## mRpS6 (Small ribosomal subunit protein bS6m), Drosophila melanogaster [Q9VZD5]

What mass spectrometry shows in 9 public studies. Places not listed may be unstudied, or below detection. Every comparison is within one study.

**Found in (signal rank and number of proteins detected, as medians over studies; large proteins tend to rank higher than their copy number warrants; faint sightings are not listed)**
- flight muscle | #600 of 2200 (1 study)
- prepupa | #2700 of 6900 (1 study)
- S2R+ cells | #2300 of 4200 (1 study)
- testis | #3100 of 5700 (1 study)
- larva | #2900 of 5100 (2 studies, 2500 to 3300)

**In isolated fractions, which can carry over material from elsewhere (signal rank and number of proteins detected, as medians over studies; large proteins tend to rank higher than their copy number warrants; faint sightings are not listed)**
- L2-4 cells, final pellet | #770 of 3300 (1 study)
- L2-4 cells, membranes | #1100 of 3900 (1 study)

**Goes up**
- P. entomophila infection (16 h) vs uninfected — dissected guts of adult female Drosophila melanogaster — 3.5-fold (n=5)

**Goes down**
- salm knockdown vs wild type — indirect flight muscles of adult Drosophila melanogaster — 2.2-fold (n=2)

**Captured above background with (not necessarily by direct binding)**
- UV crosslinked vs non-crosslinked — oligo-dT polyA+ RNA pull-downs from Drosophila S2 cells — 3.3-fold (n=3)

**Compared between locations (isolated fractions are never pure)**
- jump muscle vs flight muscle — Drosophila melanogaster — 6-fold lower (n=2)